# Mical ([F-actin]-monooxygenase Mical) in Drosophila melanogaster

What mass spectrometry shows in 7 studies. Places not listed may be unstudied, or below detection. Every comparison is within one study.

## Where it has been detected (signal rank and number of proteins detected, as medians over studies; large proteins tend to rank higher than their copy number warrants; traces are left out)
  flight muscle — #400 of 2200 (1 study)
  testis — #2400 of 5700 (1 study)
  whole body — #2500 of 4400 (2 studies, 750 to 4300)
  prepupa — #3200 of 6900 (1 study)
  head — #3200 of 5800 (2 studies, 2100 to 4400)

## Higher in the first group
  indirect flight muscles of adult Drosophila melanogaster; salm knockdown vs wild type: 2.7× (n=2)

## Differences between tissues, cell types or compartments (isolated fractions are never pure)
  Drosophila melanogaster; jump muscle vs flight muscle: 1.5× higher (n=2)